## NAP1L1 co-immunoprecipitation from mouse embryonic stem cells: Nap1l1 alpha knockout versus wild type

NAP1L1 is a histone chaperone that binds H2A–H2B and assists nucleosome assembly; it was proposed in this study to damp cell-to-cell variability in gene expression in embryonic stem cells. NAP1L1 was immunoprecipitated from wild-type mouse embryonic stem cells and from a second knockout line, termed alpha knockout, and the co-purifying proteins were identified and quantified by label-free LC-MS/MS. Proteins lost from the knockout pull-down are candidate partners that depend on NAP1L1 to be captured.

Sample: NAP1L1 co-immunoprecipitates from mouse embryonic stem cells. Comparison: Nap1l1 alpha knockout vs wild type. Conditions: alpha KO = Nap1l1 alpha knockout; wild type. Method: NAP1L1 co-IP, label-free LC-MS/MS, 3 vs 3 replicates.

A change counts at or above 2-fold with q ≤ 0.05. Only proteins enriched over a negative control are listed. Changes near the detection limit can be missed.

Of 2111 proteins tested, none was higher and 2 lower in “alpha KO” than in “wild type”.

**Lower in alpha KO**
Nap1l4 Nucleosome assembly protein 1-like 4; 8.4×, 3/3 agree, q=0.02
Nap1l1 Nucleosome assembly protein 1-like 1; 6.1×, 3/3 agree, q=0.003

Alongside NAP1L1 itself, its paralogue NAP1L4 is reduced in the knockout pull-down, which fits with NAP1 family proteins forming dimers with one another; because the two paralogues are similar in sequence, some of the signal could also come from shared peptides. Most other recovered proteins show little overall change and are likely largely nonspecific binders to the antibody or beads.